## Interaction partners of sandwich-motif mutant versus unmodified GFP-tagged TPLATE in Arabidopsis thaliana seedlings

TPLATE is a core subunit of the plant TPLATE complex (TPC), an octameric adaptor for clathrin-mediated endocytosis. GFP-tagged TPLATE carrying substitutions in its sandwich motif (SWM) was immunoprecipitated from 4-day-old seedlings and compared with pull-downs of the unmodified TPLATE-GFP. The comparison shows how the motif change alters which proteins co-purify with the bait.

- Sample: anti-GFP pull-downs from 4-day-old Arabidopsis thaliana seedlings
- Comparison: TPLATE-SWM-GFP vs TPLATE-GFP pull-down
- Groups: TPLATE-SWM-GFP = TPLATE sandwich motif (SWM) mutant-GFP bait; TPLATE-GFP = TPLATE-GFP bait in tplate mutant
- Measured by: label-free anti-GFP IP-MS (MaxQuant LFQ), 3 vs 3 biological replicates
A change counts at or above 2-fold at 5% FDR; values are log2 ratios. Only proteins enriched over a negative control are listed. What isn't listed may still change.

Of 397 proteins tested, 12 were higher and 36 lower in “TPLATE-SWM-GFP” than in “TPLATE-GFP”.

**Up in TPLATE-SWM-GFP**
- HSP70-3, Heat shock 70 kDa protein 3	+4.5, 3/3 agree, q=2e-05
- HSP70-1, Heat shock 70 kDa protein 1	+3.8, 3/3 agree, q=4e-05
- HSP90-2/HSP90-3/HSP90-4, Heat shock protein 90-2	+3.2, 3/3 agree, q=0.002
- HSP70-4, Heat shock 70 kDa protein 4	+2.5, 3/3 agree, q=0.002
- HSP70-14, Heat shock 70 kDa protein 14	+2.3, 3/3 agree, q=0.003
- HSP70-15, Heat shock 70 kDa protein 15	+2.1, 3/3 agree, q=0.03
- METK4, S-adenosylmethionine synthase 4	+2.1, 3/3 agree, q=0.005
- EIF4A1/TIF4A-3, Eukaryotic initiation factor 4A-1	+1.8, 3/3 agree, q=0.008
- ACT2/ACT8, Actin-2	+1.6, 3/3 agree, q=0.03
- At1g71500, Uncharacterized protein At1g71500	+1.6, 3/3 agree, q=0.04
- TUFA, Elongation factor Tu, chloroplastic	+1.5, 3/3 agree, q=0.02
- LHCA3, Photosystem I chlorophyll a/b-binding protein 3-1, chloroplastic	+1.2, 3/3 agree, q=0.04

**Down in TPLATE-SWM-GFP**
- AT3G50590.2, Transducin/WD40 repeat-like superfamily protein	-15.8, 3/3 agree, q=5e-08
- At5g24710, Uncharacterized protein At5g24710	-14.3, 3/3 agree, q=8e-08
- At5g57460, muniscin carboxy-terminal mu-like domain protein	-10.2, 3/3 agree, q=4e-07
- At1g15370, SNARE-like superfamily protein	-9.4, 2/2 agree, q=6e-07
- AT2G07360, SH3 domain-containing protein	-8.9, 3/3 agree, q=2e-07
- DRP2A, Dynamin-2A	-5.2, 3/3 agree, q=8e-05
- RPS11C, Small ribosomal subunit protein uS17x	-3.6, 3/3 agree, q=0.0002
- DRP1C, Phragmoplastin DRP1C	-3.5, 3/3 agree, q=0.0002
- RPL18AB/RPL18AD/RPL18A1/…, Large ribosomal subunit protein eL20y	-3.4, 3/3 agree, q=0.003
- DRP1A, Phragmoplastin DRP1A	-3.3, 3/3 agree, q=0.0002
- APF2, Aspartyl protease family protein 2	-3.2, 2/2 agree, q=0.003
- RPL7C, Large ribosomal subunit protein uL30x	-3.1, 3/3 agree, q=0.0003
- RPL13AA, Large ribosomal subunit protein uL13z	-2.9, 3/3 agree, q=0.003
- BAG7, BAG family molecular chaperone regulator 7	-2.8, 3/3 agree, q=0.002
- RPS11A/RPS11B, Small ribosomal subunit protein uS17z	-2.7, 3/3 agree, q=0.007
- RPL15B/RPL15A, Large ribosomal subunit protein eL15y	-2.7, 3/3 agree, q=0.001
- rpl16, Large ribosomal subunit protein uL16c	-2.4, 3/3 agree, q=0.001
- RPS2B/RPS2A, Small ribosomal subunit protein uS5y/uS5u/uS5v	-2.3, 3/3 agree, q=0.003
- RPS4B/RPS4A/RPS4D, Small ribosomal subunit protein eS4y	-2.2, 3/3 agree, q=0.003
- rps2, Small ribosomal subunit protein uS2c	-2.1, 3/3 agree, q=0.008
- RPL7AA/RPL7AB, Large ribosomal subunit protein eL8z	-2.0, 3/3 agree, q=0.006
- RPS9B, Small ribosomal subunit protein uS4z	-1.9, 3/3 agree, q=0.02
- RPS2C, Small ribosomal subunit protein uS5x	-1.7, 3/3 agree, q=0.007
- RH3, DEAD-box ATP-dependent RNA helicase 3, chloroplastic	-1.7, 3/3 agree, q=0.009
- At5g22880/At3g46030/At1g07790/…, Histone H2B.10	-1.7, 3/3 agree, q=0.008
- rps11, Small ribosomal subunit protein uS11c	-1.7, 3/3 agree, q=0.009
- rps4, Small ribosomal subunit protein uS4c	-1.5, 3/3 agree, q=0.02
- CAS, Calcium sensing receptor, chloroplastic	-1.5, 3/3 agree, q=0.01
- RPL7B, Large ribosomal subunit protein uL30y	-1.4, 3/3 agree, q=0.04
- RPL17, Large ribosomal subunit protein bL17c	-1.4, 3/3 agree, q=0.05
- RPL21E/RPL21A, Large ribosomal subunit protein eL21x/eL21w	-1.4, 3/3 agree, q=0.04
- RPS16C/RPS16B, Small ribosomal subunit protein uS9x	-1.1, 3/3 agree, q=0.05

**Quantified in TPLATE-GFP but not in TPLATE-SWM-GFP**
- AT1G21630, Calcium-binding EF hand family protein	3/3 replicates
- At1g20760, Calcium-binding EF hand family protein	3/3 replicates
- RPL13AB/RPL13AD, Large ribosomal subunit protein uL13y	3/3 replicates
- At2g22230, Thioesterase superfamily protein	3/3 replicates

The other TPC subunits (TWD40-1, TWD40-2, TML, LOLITA, TASH3 and the two EH-domain proteins) are strongly reduced or not detected with the mutant bait. Dynamin-related proteins are also reduced. In contrast, several HSP70 isoforms and HSP90 are higher, consistent with the mutant protein failing to join the complex and instead being bound by chaperones.